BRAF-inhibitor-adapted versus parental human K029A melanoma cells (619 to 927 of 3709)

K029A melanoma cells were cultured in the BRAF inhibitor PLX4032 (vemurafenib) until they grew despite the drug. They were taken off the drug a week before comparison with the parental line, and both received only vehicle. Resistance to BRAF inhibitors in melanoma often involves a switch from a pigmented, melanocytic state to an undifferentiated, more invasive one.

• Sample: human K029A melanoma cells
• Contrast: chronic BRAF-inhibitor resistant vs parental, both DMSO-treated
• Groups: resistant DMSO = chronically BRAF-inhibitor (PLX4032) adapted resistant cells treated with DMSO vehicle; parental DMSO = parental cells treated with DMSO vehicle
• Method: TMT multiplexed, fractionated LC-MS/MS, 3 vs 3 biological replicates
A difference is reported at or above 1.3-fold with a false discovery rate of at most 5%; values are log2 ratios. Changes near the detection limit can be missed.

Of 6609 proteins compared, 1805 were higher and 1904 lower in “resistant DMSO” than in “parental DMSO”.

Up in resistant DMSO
• TMEM43 Transmembrane protein 43 | +1.8, 3/3 agree, q=9e-12
• DAP Death-associated protein 1 | +1.8, 3/3 agree, q=4e-11
• CCDC102A Coiled-coil domain-containing protein 102A | +1.8, 3/3 agree, q=5e-08
• FAT1 Protocadherin Fat 1 | +1.8, 3/3 agree, q=1e-11
• PFAS Phosphoribosylformylglycinamidine synthase | +1.8, 3/3 agree, q=9e-12
• TIAM1 Rho guanine nucleotide exchange factor TIAM1 | +1.8, 3/3 agree, q=2e-08
• THTPA Thiamine-triphosphatase | +1.8, 3/3 agree, q=7e-09
• PLPP6 Polyisoprenoid diphosphate/phosphate phosphohydrolase PLPP6 | +1.7, 3/3 agree, q=5e-10
• DCPS m7GpppX diphosphatase | +1.7, 3/3 agree, q=1e-11
• MEAK7 MTOR-associated protein MEAK7 | +1.7, 3/3 agree, q=2e-10
• ASPM Abnormal spindle-like microcephaly-associated protein | +1.7, 3/3 agree, q=6e-10
• RCAN1 Calcipressin-1 | +1.7, 3/3 agree, q=6e-08
• TMA16 Translation machinery-associated protein 16 | +1.7, 3/3 agree, q=1e-11
• COL6A1 Collagen alpha-1(VI) chain | +1.7, 3/3 agree, q=2e-09
• PPME1 Protein phosphatase methylesterase 1 | +1.7, 3/3 agree, q=1e-11
• JAM3 Junctional adhesion molecule C | +1.7, 3/3 agree, q=2e-09
• SYT11 Synaptotagmin-11 | +1.7, 3/3 agree, q=7e-08
• PYCR3 Pyrroline-5-carboxylate reductase | +1.7, 3/3 agree, q=3e-10
• SLC20A1 Sodium-dependent phosphate transporter 1 | +1.7, 3/3 agree, q=2e-10
• EPB41L1 Band 4.1-like protein 1 | +1.7, 3/3 agree, q=9e-11
• BCAR1 Breast cancer anti-estrogen resistance protein 1 | +1.7, 3/3 agree, q=1e-11
• TSPAN13 Tetraspanin-13 | +1.7, 3/3 agree, q=3e-07
• MAP4K5 Mitogen-activated protein kinase kinase kinase kinase 5 | +1.7, 3/3 agree, q=5e-10
• TNKS1BP1 182 kDa tankyrase-1-binding protein | +1.7, 3/3 agree, q=1e-11
• MTAP S-methyl-5'-thioadenosine phosphorylase | +1.7, 3/3 agree, q=1e-11
• DGLUCY D-glutamate cyclase, mitochondrial | +1.7, 3/3 agree, q=5e-10
• MSANTD2 Myb/SANT-like DNA-binding domain-containing protein 2 | +1.7, 3/3 agree, q=6e-09
• NOTCH1 Neurogenic locus notch homolog protein 1 | +1.7, 3/3 agree, q=2e-11
• DPCD Protein DPCD | +1.7, 3/3 agree, q=2e-11
• ECE1 Endothelin-converting enzyme 1 | +1.7, 3/3 agree, q=1e-10
• DIXDC1 Dixin | +1.6, 3/3 agree, q=4e-08
• MYADM Myeloid-associated differentiation marker | +1.6, 3/3 agree, q=1e-08
• SERPINA3 Alpha-1-antichymotrypsin | +1.6, 3/3 agree, q=4e-08
• PLAA Phospholipase A-2-activating protein | +1.6, 3/3 agree, q=1e-11
• SDC4 Syndecan-4 | +1.6, 3/3 agree, q=3e-08
• ADAM19 Disintegrin and metalloproteinase domain-containing protein 19 | +1.6, 3/3 agree, q=5e-08
• AADAT Kynurenine/alpha-aminoadipate aminotransferase, mitochondrial | +1.6, 3/3 agree, q=2e-07
• GSDMD Gasdermin domain containing 1, isoform CRA_d | +1.6, 3/3 agree, q=3e-10
• LRP10 Low-density lipoprotein receptor-related protein 10 | +1.6, 3/3 agree, q=4e-10
• MYBBP1A Myb-binding protein 1A | +1.6, 3/3 agree, q=2e-11
• MPRIP Myosin phosphatase Rho-interacting protein | +1.6, 3/3 agree, q=2e-11
• DNASE1L1 Deoxyribonuclease-1-like 1 | +1.6, 3/3 agree, q=8e-10
• SCO1 Protein SCO1 homolog, mitochondrial | +1.6, 3/3 agree, q=5e-11
• TGFB1I1 Transforming growth factor beta-1-induced transcript 1 protein | +1.6, 3/3 agree, q=2e-10
• DCTD Deoxycytidylate deaminase | +1.6, 3/3 agree, q=2e-11
• C11orf68 UPF0696 protein C11orf68 | +1.6, 3/3 agree, q=2e-10
• RIN1 Ras and Rab interactor 1 | +1.6, 3/3 agree, q=4e-09
• PAPSS2 Bifunctional 3'-phosphoadenosine 5'-phosphosulfate synthase 2 | +1.6, 3/3 agree, q=2e-11
• PDPR Pyruvate dehydrogenase phosphatase regulatory subunit, mitochondrial | +1.6, 3/3 agree, q=2e-11
• RBPJ Recombining binding protein suppressor of hairless | +1.6, 3/3 agree, q=2e-08
• ZNG1C Zinc-regulated GTPase metalloprotein activator 1C | +1.6, 3/3 agree, q=1e-08
• PMF1 Polyamine-modulated factor 1 | +1.6, 3/3 agree, q=1e-09
• GPAT3 Glycerol-3-phosphate acyltransferase 3 | +1.6, 3/3 agree, q=1e-09
• IFI27L2 Interferon alpha-inducible protein 27-like protein 2 | +1.6, 3/3 agree, q=1e-10
• CD109 CD109 antigen | +1.6, 3/3 agree, q=2e-11
• CXCL1 Growth-regulated alpha protein | +1.6, 3/3 agree, q=1e-07
• VPS35L VPS35 endosomal protein sorting factor-like | +1.6, 3/3 agree, q=2e-11
• NOTCH2 Neurogenic locus notch homolog protein 2 | +1.5, 3/3 agree, q=5e-11
• PHLDB1 Pleckstrin homology-like domain family B member 1 | +1.5, 3/3 agree, q=2e-11
• S100A13 Protein S100-A13 | +1.5, 3/3 agree, q=2e-11
• SHROOM2 Protein Shroom2 | +1.5, 3/3 agree, q=9e-11
• SERPINB8 Serpin B8 | +1.5, 3/3 agree, q=2e-11
• MAGEA10 Melanoma-associated antigen 10 | +1.5, 3/3 agree, q=4e-09
• GPX7 Glutathione peroxidase 7 | +1.5, 3/3 agree, q=2e-08
• CDKN2C Cyclin-dependent kinase 4 inhibitor C | +1.5, 3/3 agree, q=3e-10
• FUT8 Alpha-(1,6)-fucosyltransferase | +1.5, 3/3 agree, q=3e-08
• ADGRE5 Adhesion G protein-coupled receptor E5 | +1.5, 3/3 agree, q=1e-10
• CINP Cyclin-dependent kinase 2-interacting protein | +1.5, 3/3 agree, q=8e-09
• CCDC85B Coiled-coil domain-containing protein 85B | +1.5, 3/3 agree, q=2e-08
• TRMT13 tRNA:m(4)X modification enzyme TRM13 homolog | +1.5, 3/3 agree, q=4e-11
• CAMK2D Calcium/calmodulin-dependent protein kinase type II subunit delta | +1.5, 3/3 agree, q=2e-10
• CTTNBP2NL CTTNBP2 N-terminal-like protein | +1.5, 3/3 agree, q=2e-11
• GNPDA2 Glucosamine-6-phosphate deaminase 2 | +1.5, 3/3 agree, q=2e-10
• P3H4 Endoplasmic reticulum protein SC65 | +1.5, 3/3 agree, q=8e-08
• CMTM3 CKLF-like MARVEL transmembrane domain-containing protein 3 | +1.5, 3/3 agree, q=3e-08
• RAB34 Ras-related protein Rab-34 | +1.5, 3/3 agree, q=3e-10
• SLC16A1 Monocarboxylate transporter 1 | +1.5, 3/3 agree, q=3e-10
• EHBP1L1 EH domain-binding protein 1-like protein 1 | +1.5, 3/3 agree, q=3e-11
• COL9A3 Collagen alpha-3(IX) chain | +1.5, 3/3 agree, q=4e-10
• MVP Major vault protein | +1.5, 3/3 agree, q=3e-11
• CD151 CD151 antigen | +1.5, 3/3 agree, q=3e-10
• IRF2BP1 Interferon regulatory factor 2-binding protein 1 | +1.5, 3/3 agree, q=3e-11
• ZBTB38 Zinc finger and BTB domain-containing protein 38 | +1.5, 3/3 agree, q=3e-11
• HIKESHI Protein Hikeshi | +1.5, 3/3 agree, q=9e-08
• AFG2B ATPase family gene 2 protein homolog B | +1.5, 3/3 agree, q=3e-11
• NR2F1 COUP transcription factor 1 | +1.5, 3/3 agree, q=7e-10
• SEPTIN11 Septin-11 | +1.5, 3/3 agree, q=1e-10
• KLHL26 Kelch-like protein 26 | +1.5, 3/3 agree, q=1e-09
• CD59 CD59 glycoprotein | +1.5, 3/3 agree, q=1e-09
• STIM2 Stromal interaction molecule 2 | +1.5, 3/3 agree, q=5e-06
• DUSP12 Dual specificity protein phosphatase 12 | +1.5, 3/3 agree, q=9e-10
• THYN1 Thymocyte nuclear protein 1 | +1.5, 3/3 agree, q=3e-11
• OBSL1 Obscurin-like protein 1 | +1.5, 3/3 agree, q=4e-11
• IQGAP3 Ras GTPase-activating-like protein IQGAP3 | +1.5, 3/3 agree, q=3e-10
• PTPRK Receptor-type tyrosine-protein phosphatase kappa | +1.5, 3/3 agree, q=3e-08
• NME7 Nucleoside diphosphate kinase homolog 7 | +1.5, 3/3 agree, q=7e-10
• VASP Vasodilator-stimulated phosphoprotein | +1.5, 3/3 agree, q=4e-11
• RNASEK-C17orf49 RNASEK-C17orf49 readthrough | +1.4, 3/3 agree, q=4e-11
• HPCAL1 Hippocalcin-like protein 1 | +1.4, 3/3 agree, q=1e-10
• SEZ6L2 Seizure 6-like protein 2 | +1.4, 3/3 agree, q=1e-07
• AASDHPPT L-aminoadipate-semialdehyde dehydrogenase-phosphopantetheinyl transferase | +1.4, 3/3 agree, q=4e-11
• GRPEL1 GrpE protein homolog 1, mitochondrial | +1.4, 3/3 agree, q=4e-11
• RRAS Ras-related protein R-Ras | +1.4, 3/3 agree, q=4e-10
• DOCK4 Dedicator of cytokinesis protein 4 | +1.4, 3/3 agree, q=4e-11
• IFT74 Intraflagellar transport protein 74 homolog | +1.4, 3/3 agree, q=6e-11
• PDLIM7 PDZ and LIM domain protein 7 | +1.4, 3/3 agree, q=4e-11
• CORO2A Coronin-2A | +1.4, 3/3 agree, q=3e-07
• BIN1 Myc box-dependent-interacting protein 1 | +1.4, 3/3 agree, q=2e-07
• ACD Adrenocortical dysplasia protein homolog | +1.4, 3/3 agree, q=1e-07
• TPM4 Tropomyosin alpha-4 chain | +1.4, 3/3 agree, q=4e-11
• ATG7 Ubiquitin-like modifier-activating enzyme ATG7 | +1.4, 3/3 agree, q=4e-11
• HGH1 Protein HGH1 homolog | +1.4, 3/3 agree, q=4e-11
• GPT2 Alanine aminotransferase 2 | +1.4, 3/3 agree, q=1e-09
• PAWR PRKC apoptosis WT1 regulator protein | +1.4, 3/3 agree, q=4e-11
• SAMHD1 Deoxynucleoside triphosphate triphosphohydrolase SAMHD1 | +1.4, 3/3 agree, q=4e-11
• EPN2 Epsin-2 | +1.4, 3/3 agree, q=8e-09
• RPS6KA3 Ribosomal protein S6 kinase alpha-3 | +1.4, 3/3 agree, q=5e-11
• SERINC3 Serine incorporator 3 | +1.4, 3/3 agree, q=5e-11
• SH3PXD2A SH3 and PX domain-containing protein 2A | +1.4, 3/3 agree, q=5e-11
• RILPL2 RILP-like protein 2 | +1.4, 3/3 agree, q=5e-11
• PGM2 Phosphopentomutase | +1.4, 3/3 agree, q=5e-11
• SH2B3 SH2B adapter protein 3 | +1.4, 3/3 agree, q=2e-09
• STAMBPL1 AMSH-like protease | +1.4, 3/3 agree, q=2e-10
• CRTC1 CREB-regulated transcription coactivator 1 | +1.4, 3/3 agree, q=5e-11
• TERF2 Telomeric repeat-binding factor 2 | +1.4, 3/3 agree, q=5e-11
• STING1 Stimulator of interferon genes protein | +1.4, 3/3 agree, q=1e-07
• SAV1 Protein salvador homolog 1 | +1.4, 3/3 agree, q=6e-09
• SREBF1 Sterol regulatory element-binding protein 1 | +1.4, 3/3 agree, q=2e-10
• ITGA5 Integrin alpha-5 | +1.4, 3/3 agree, q=1e-10
• SEMA3D Semaphorin-3D | +1.4, 3/3 agree, q=7e-07
• TMEM59 Transmembrane protein 59 | +1.4, 3/3 agree, q=7e-10
• DNAJA2 DnaJ homolog subfamily A member 2 | +1.4, 3/3 agree, q=5e-11
• TYMS Thymidylate synthase | +1.4, 3/3 agree, q=3e-10
• NECTIN2 Nectin-2 | +1.4, 3/3 agree, q=3e-08
• SRM Spermidine synthase | +1.4, 3/3 agree, q=1e-10
• PLCD3 1-phosphatidylinositol 4,5-bisphosphate phosphodiesterase delta-3 | +1.4, 3/3 agree, q=2e-08
• RPAIN RPA-interacting protein | +1.4, 3/3 agree, q=2e-10
• JUND Transcription factor JunD | +1.4, 3/3 agree, q=7e-07
• GINM1 Glycoprotein integral membrane protein 1 | +1.4, 3/3 agree, q=7e-09
• MINPP1 Multiple inositol polyphosphate phosphatase 1 | +1.4, 3/3 agree, q=6e-11
• ZNRD2 Protein ZNRD2 | +1.4, 3/3 agree, q=5e-11
• SAMD9 Sterile alpha motif domain-containing protein 9 | +1.3, 3/3 agree, q=6e-11
• FAM120C Constitutive coactivator of PPAR-gamma-like protein 2 | +1.3, 3/3 agree, q=6e-09
• PDP1 [Pyruvate dehydrogenase [acetyl-transferring]]-phosphatase 1, mitochondrial | +1.3, 3/3 agree, q=7e-10
• MRM1 rRNA methyltransferase 1, mitochondrial | +1.3, 3/3 agree, q=5e-10
• CDC37L1 Hsp90 co-chaperone Cdc37-like 1 | +1.3, 3/3 agree, q=7e-11
• SMIM20 Small integral membrane protein 20 | +1.3, 3/3 agree, q=7e-09
• TJP2 Tight junction protein ZO-2 | +1.3, 3/3 agree, q=7e-11
• KIF5C Kinesin heavy chain isoform 5C | +1.3, 3/3 agree, q=6e-08
• TPM2 Tropomyosin beta chain | +1.3, 3/3 agree, q=7e-11
• KIAA1671 Uncharacterized protein KIAA1671 | +1.3, 3/3 agree, q=2e-08
• ARHGAP18 Rho GTPase-activating protein 18 | +1.3, 3/3 agree, q=7e-11
• CPS1 Carbamoyl-phosphate synthase [ammonia], mitochondrial | +1.3, 3/3 agree, q=3e-07
• DEPDC7 DEP domain-containing protein 7 | +1.3, 3/3 agree, q=6e-10

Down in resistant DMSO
• GAB2 GRB2-associated-binding protein 2 | -1.9, 3/3 agree, q=4e-11
• NARS2 Asparaginyl-tRNA synthetase | -1.9, 3/3 agree, q=2e-11
• IFIH1 Interferon-induced helicase C domain-containing protein 1 | -1.9, 3/3 agree, q=8e-09
• PTK7 Inactive tyrosine-protein kinase 7 | -1.9, 3/3 agree, q=4e-10
• IL16 Pro-interleukin-16 | -1.9, 3/3 agree, q=1e-09
• CPT1A Carnitine O-palmitoyltransferase 1, liver isoform | -1.8, 3/3 agree, q=9e-11
• VAMP8 Vesicle-associated membrane protein 8 | -1.8, 3/3 agree, q=1e-08
• SEPTIN10 Septin 10, isoform CRA_c | -1.8, 3/3 agree, q=6e-12
• GAS2L3 GAS2-like protein 3 | -1.8, 3/3 agree, q=4e-11
• GNAI1 Guanine nucleotide-binding protein G(i) subunit alpha-1 | -1.8, 3/3 agree, q=5e-11
• SELENOO Protein adenylyltransferase SelO, mitochondrial | -1.8, 3/3 agree, q=2e-10
• ABCB6 ATP-binding cassette sub-family B member 6 | -1.8, 3/3 agree, q=1e-09
• EGLN1 Egl nine homolog 1 | -1.8, 3/3 agree, q=7e-12
• PAX3 Paired box protein Pax-3 | -1.8, 3/3 agree, q=1e-08
• SLC39A6 Zinc transporter ZIP6 | -1.8, 3/3 agree, q=3e-10
• HLA-F HLA class I histocompatibility antigen, alpha chain F | -1.8, 3/3 agree, q=2e-09
• AAMDC Mth938 domain-containing protein | -1.8, 3/3 agree, q=2e-10
• HADHB Trifunctional enzyme subunit beta, mitochondrial | -1.8, 3/3 agree, q=7e-12
• IDI1 Isopentenyl-diphosphate Delta-isomerase 1 | -1.8, 3/3 agree, q=2e-10
• SGPL1 Sphingosine-1-phosphate lyase 1 | -1.8, 3/3 agree, q=6e-09
• AMACR Alpha-methylacyl-CoA racemase | -1.8, 3/3 agree, q=8e-09
• SNX18 Sorting nexin-18 | -1.8, 3/3 agree, q=7e-12
• CD81 Tetraspanin | -1.8, 3/3 agree, q=3e-09
• THEMIS2 Protein THEMIS2 | -1.8, 3/3 agree, q=2e-08
• CDC42EP3 Cdc42 effector protein 3 | -1.8, 3/3 agree, q=8e-11
• LAMP2 Lysosome-associated membrane glycoprotein 2 | -1.8, 3/3 agree, q=6e-08
• MAOA Amine oxidase [flavin-containing] A | -1.8, 3/3 agree, q=3e-10
• CERK Ceramide kinase | -1.8, 3/3 agree, q=1e-09
• PLBD2 Putative phospholipase B-like 2 | -1.8, 3/3 agree, q=8e-12
• HADHA Trifunctional enzyme subunit alpha, mitochondrial | -1.8, 3/3 agree, q=8e-12
• RABL6 Rab-like protein 6 | -1.8, 3/3 agree, q=4e-11
• PACSIN2 Protein kinase C and casein kinase substrate in neurons protein 2 | -1.8, 3/3 agree, q=8e-12
• GORASP2 Golgi reassembly-stacking protein 2 | -1.8, 3/3 agree, q=3e-09
• PDXDC1 Pyridoxal-dependent decarboxylase domain-containing protein 1 | -1.8, 3/3 agree, q=8e-12
• PIP4K2B Phosphatidylinositol 5-phosphate 4-kinase type-2 beta | -1.8, 3/3 agree, q=8e-12
• SNX30 Sorting nexin-30 | -1.8, 3/3 agree, q=2e-10
• EPB41 Protein 4.1 | -1.8, 3/3 agree, q=8e-12
• ZFYVE16 Zinc finger FYVE domain-containing protein 16 | -1.8, 3/3 agree, q=8e-12
• CROCC Rootletin | -1.8, 3/3 agree, q=8e-12
• ANKRD27 Ankyrin repeat domain-containing protein 27 | -1.8, 3/3 agree, q=8e-12
• SLC25A16 Solute carrier family 25 member 16 | -1.8, 3/3 agree, q=9e-09
• CISD1 CDGSH iron-sulfur domain-containing protein 1 | -1.8, 3/3 agree, q=1e-11
• NBEAL1 Neurobeachin-like protein 1 | -1.7, 3/3 agree, q=9e-12
• ANXA3 Annexin A3 | -1.7, 3/3 agree, q=1e-10
• DUSP3 Dual specificity protein phosphatase 3 | -1.7, 3/3 agree, q=2e-10
• TALDO1 Transaldolase | -1.7, 3/3 agree, q=9e-12
• ABCC2 ATP-binding cassette sub-family C member 2 | -1.7, 3/3 agree, q=5e-11
• AFF1 AF4/FMR2 family member 1 | -1.7, 3/3 agree, q=4e-10
• FAM210A Protein FAM210A | -1.7, 3/3 agree, q=5e-09
• PARVB Beta-parvin | -1.7, 3/3 agree, q=2e-11
• ATP6V1C1 V-type proton ATPase subunit C 1 | -1.7, 3/3 agree, q=1e-11
• ALDH5A1 Succinate-semialdehyde dehydrogenase, mitochondrial | -1.7, 3/3 agree, q=1e-11
• TARS3 Threonine--tRNA ligase 2, cytoplasmic | -1.7, 3/3 agree, q=1e-09
• DHRS7 Dehydrogenase/reductase SDR family member 7 | -1.7, 3/3 agree, q=2e-11
• ARMCX3 Armadillo repeat-containing X-linked protein 3 | -1.7, 3/3 agree, q=1e-11
• CSTB Cystatin-B | -1.7, 3/3 agree, q=1e-11
• MMP14 Matrix metalloproteinase-14 | -1.7, 3/3 agree, q=1e-11
• ATP6V1E1 V-type proton ATPase subunit E 1 | -1.7, 3/3 agree, q=1e-11
• APOL2 Apolipoprotein L2 | -1.7, 3/3 agree, q=1e-11
• VPS8 Vacuolar protein sorting-associated protein 8 homolog | -1.7, 3/3 agree, q=1e-11
• FAHD2A Oxaloacetate tautomerase FAHD2A, mitochondrial | -1.7, 3/3 agree, q=1e-08
• IFI16 Gamma-interferon-inducible protein 16 | -1.7, 3/3 agree, q=1e-11
• HSPA2 Heat shock-related 70 kDa protein 2 | -1.7, 3/3 agree, q=1e-11
• PPP1R37 Protein phosphatase 1 regulatory subunit 37 | -1.7, 3/3 agree, q=3e-09
• AK3 GTP:AMP phosphotransferase AK3, mitochondrial | -1.7, 3/3 agree, q=1e-11
• WDR91 WD repeat-containing protein 91 | -1.7, 3/3 agree, q=2e-11
• ALDH6A1 Methylmalonate-semialdehyde/malonate-semialdehyde dehydrogenase [acylating], mitochondrial | -1.7, 3/3 agree, q=5e-10
• SEPTIN6 Septin-6 | -1.7, 3/3 agree, q=2e-11
• CARMIL1 F-actin-uncapping protein LRRC16A | -1.6, 3/3 agree, q=2e-11
• MCCC1 Methylcrotonoyl-CoA carboxylase subunit alpha, mitochondrial | -1.6, 3/3 agree, q=2e-11
• EP300 Histone acetyltransferase p300 | -1.6, 3/3 agree, q=1e-09
• WEE1 Wee1-like protein kinase | -1.6, 3/3 agree, q=5e-11
• RAB3C Ras-related protein Rab-3C | -1.6, 3/3 agree, q=9e-09
• SOX6 Transcription factor SOX-6 | -1.6, 3/3 agree, q=3e-11
• OSTM1 Osteopetrosis-associated transmembrane protein 1 | -1.6, 3/3 agree, q=7e-10
• ATP6V1H V-type proton ATPase subunit H | -1.6, 3/3 agree, q=2e-11
• RAP2B Ras-related protein Rap-2b | -1.6, 3/3 agree, q=2e-10
• POLG DNA polymerase subunit gamma-1 | -1.6, 3/3 agree, q=2e-11
• RCN1 Reticulocalbin-1 | -1.6, 3/3 agree, q=2e-11
• FARP2 FERM, ARHGEF and pleckstrin domain-containing protein 2 | -1.6, 3/3 agree, q=2e-08
• LRCH3 DISP complex protein LRCH3 | -1.6, 3/3 agree, q=2e-11
• FAR2 Fatty acyl-CoA reductase 2 | -1.6, 3/3 agree, q=7e-11
• DNAJC1 DnaJ homolog subfamily C member 1 | -1.6, 3/3 agree, q=2e-08
• CNDP2 Cytosolic non-specific dipeptidase | -1.6, 3/3 agree, q=2e-11
• IGSF8 Immunoglobulin superfamily member 8 | -1.6, 3/3 agree, q=9e-11
• DYNLT1 Dynein light chain Tctex-type 1 | -1.6, 3/3 agree, q=2e-11
• NIN Ninein | -1.6, 3/3 agree, q=2e-11
• ZC3H11A Zinc finger CCCH domain-containing protein 11A | -1.6, 3/3 agree, q=2e-11
• ERMP1 Endoplasmic reticulum metallopeptidase 1 | -1.6, 3/3 agree, q=1e-10
• SORBS1 Sorbin and SH3 domain-containing protein 1 | -1.6, 3/3 agree, q=2e-10
• ERP29 Endoplasmic reticulum resident protein 29 | -1.6, 3/3 agree, q=2e-11
• CPNE1 Copine-1 | -1.6, 3/3 agree, q=2e-11
• MLXIP MLX-interacting protein | -1.6, 3/3 agree, q=2e-09
• CDK2 Cyclin-dependent kinase 2 | -1.6, 3/3 agree, q=2e-11
• USP48 Ubiquitin carboxyl-terminal hydrolase 48 | -1.6, 3/3 agree, q=2e-11
• ATP11A Phospholipid-transporting ATPase | -1.6, 3/3 agree, q=2e-11
• BDH1 D-beta-hydroxybutyrate dehydrogenase, mitochondrial | -1.6, 3/3 agree, q=1e-10
• NFU1 NFU1 iron-sulfur cluster scaffold homolog, mitochondrial | -1.6, 3/3 agree, q=1e-08
• CRACD Capping protein-inhibiting regulator of actin dynamics | -1.6, 3/3 agree, q=1e-10
• ATP6V1G1 V-type proton ATPase subunit G 1 | -1.6, 3/3 agree, q=6e-08
• CNNM3 Metal transporter CNNM3 | -1.6, 3/3 agree, q=1e-09
• PLD1 Phospholipase D1 | -1.6, 3/3 agree, q=2e-08
• CORO7 Coronin-7 | -1.6, 3/3 agree, q=2e-11
• CYB5R1 NADH-cytochrome b5 reductase 1 | -1.6, 3/3 agree, q=1e-09
• DIAPH3 Protein diaphanous homolog 3 | -1.6, 3/3 agree, q=1e-10
• PDIA5 Protein disulfide-isomerase A5 | -1.6, 3/3 agree, q=2e-11
• PSAP Prosaposin | -1.6, 3/3 agree, q=2e-11
• ZEB2 Zinc finger E-box-binding homeobox 2 | -1.5, 3/3 agree, q=4e-11
• STK17A Serine/threonine-protein kinase 17A | -1.5, 3/3 agree, q=5e-10
• TSPO Translocator protein | -1.5, 3/3 agree, q=6e-09
• TRMU Mitochondrial tRNA-specific 2-thiouridylase 1 | -1.5, 3/3 agree, q=2e-11
• STX3 Syntaxin-3 | -1.5, 3/3 agree, q=9e-11
• CYTH3 Cytohesin-3 | -1.5, 3/3 agree, q=2e-10
• TPMT Thiopurine S-methyltransferase | -1.5, 3/3 agree, q=4e-11
• NANS N-acetylneuraminate-9-phosphate synthase | -1.5, 3/3 agree, q=2e-11
• SNAP29 Synaptosomal-associated protein 29 | -1.5, 3/3 agree, q=2e-11
• CPEB2 Cytoplasmic polyadenylation element-binding protein 2 | -1.5, 3/3 agree, q=7e-10
• ATM Serine-protein kinase ATM | -1.5, 3/3 agree, q=2e-11
• PHLDB3 Pleckstrin homology-like domain family B member 3 | -1.5, 3/3 agree, q=9e-09
• MRS2 Magnesium transporter MRS2 homolog, mitochondrial | -1.5, 3/3 agree, q=2e-08
• STXBP6 Syntaxin-binding protein 6 | -1.5, 3/3 agree, q=2e-11
• PEPD Xaa-Pro dipeptidase | -1.5, 3/3 agree, q=5e-11
• HMGCS1 Hydroxymethylglutaryl-CoA synthase, cytoplasmic | -1.5, 3/3 agree, q=3e-11
• CORO1C Coronin-1C | -1.5, 3/3 agree, q=3e-11
• ELOVL5 Very long chain fatty acid elongase 5 | -1.5, 3/3 agree, q=5e-07
• CRTC3 CREB-regulated transcription coactivator 3 | -1.5, 3/3 agree, q=8e-09
• BLTP3A Bridge-like lipid transfer protein family member 3A | -1.5, 3/3 agree, q=1e-08
• ATP6V1B2 V-type proton ATPase subunit B, brain isoform | -1.5, 3/3 agree, q=4e-11
• ABCA2 ATP-binding cassette sub-family A member 2 | -1.5, 3/3 agree, q=5e-10
• ENOPH1 Enolase-phosphatase E1 | -1.5, 3/3 agree, q=3e-10
• MTCH1 Mitochondrial carrier homolog 1 | -1.5, 3/3 agree, q=1e-10
• RASSF3 Ras association domain-containing protein 3 | -1.5, 3/3 agree, q=1e-08
• SLC15A4 Solute carrier family 15 member 4 | -1.5, 3/3 agree, q=2e-10
• GALNT1 Polypeptide N-acetylgalactosaminyltransferase 1 | -1.5, 3/3 agree, q=3e-11
• TRAF5 TNF receptor-associated factor 5 | -1.5, 3/3 agree, q=9e-11
• AP1G2 AP-1 complex subunit gamma-like 2 | -1.5, 3/3 agree, q=1e-10
• CNNM4 Metal transporter CNNM4 | -1.5, 3/3 agree, q=8e-11
• GGA2 ADP-ribosylation factor-binding protein GGA2 | -1.5, 3/3 agree, q=3e-11
• GOLGA7B Golgin subfamily A member 7B | -1.5, 3/3 agree, q=3e-09
• FOXRED2 FAD-dependent oxidoreductase domain-containing protein 2 | -1.5, 3/3 agree, q=4e-09
• LY75 Lymphocyte antigen 75 | -1.5, 3/3 agree, q=7e-09
• ZFYVE26 Zinc finger FYVE domain-containing protein 26 | -1.5, 3/3 agree, q=1e-10
• DTNB Dystrobrevin beta | -1.5, 3/3 agree, q=3e-09
• SLC27A1 Long-chain fatty acid transport protein 1 | -1.5, 3/3 agree, q=4e-09
• MMUT Methylmalonyl-CoA mutase, mitochondrial | -1.5, 3/3 agree, q=3e-11
• CDYL Chromodomain Y-like protein | -1.5, 3/3 agree, q=3e-11
• GCAT 2-amino-3-ketobutyrate coenzyme A ligase, mitochondrial | -1.5, 3/3 agree, q=4e-08
• HLA-A HLA class I histocompatibility antigen, A alpha chain | -1.5, 3/3 agree, q=4e-11
• ACSS2 Acetyl-coenzyme A synthetase, cytoplasmic | -1.5, 3/3 agree, q=3e-11
• ZFYVE9 Zinc finger FYVE domain-containing protein 9 | -1.5, 3/3 agree, q=2e-09
• ATP6V0D1 V-type proton ATPase subunit | -1.5, 3/3 agree, q=3e-11
• FAR1 Fatty acyl-CoA reductase 1 | -1.5, 3/3 agree, q=4e-11
• SLC17A5 Sialin | -1.5, 3/3 agree, q=5e-11
• TRIM2 Tripartite motif-containing protein 2 | -1.5, 3/3 agree, q=3e-11
• GLO1 Lactoylglutathione lyase | -1.5, 3/3 agree, q=4e-08